## CAMK1, calcium/calmodulin-dependent protein kinase I, Sus scrofa [ENSSSCP00000012308]

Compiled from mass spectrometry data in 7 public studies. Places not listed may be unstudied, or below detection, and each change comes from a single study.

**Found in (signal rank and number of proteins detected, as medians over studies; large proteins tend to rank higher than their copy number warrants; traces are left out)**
- right atrium [rank 1200 of 5200 (1 study)]
- caudate nucleus [rank 1200 of 5100 (1 study)]
- blood plasma [rank 580 of 1000 (1 study)]
- left atrium [rank 1500 of 5200 (1 study)]
- cerebral cortex [rank 1500 of 4600 (1 study)]
- artery [rank 1200 of 2100 (1 study)]
- right ventricle [rank 2100 of 5000 (1 study)]
- left ventricle [rank 2500 of 5000 (1 study)]
- granulosa cells [rank 2700 of 4300 (1 study)]
- pituitary gland [rank 3800 of 6400 (1 study)]
- lung [rank 4000 of 6100 (1 study)]